== CAR 18:0;DC ==

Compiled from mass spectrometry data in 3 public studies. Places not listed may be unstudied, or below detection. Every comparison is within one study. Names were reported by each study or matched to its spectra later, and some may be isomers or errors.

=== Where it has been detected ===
  blood plasma (Mus musculus): 2 studies
  blood plasma (Homo sapiens): 1 study
  blood serum (Homo sapiens): 1 study
  blood serum (Homo sapiens with Plasmodium falciparum): 1 study
  feces (Mus musculus): 1 study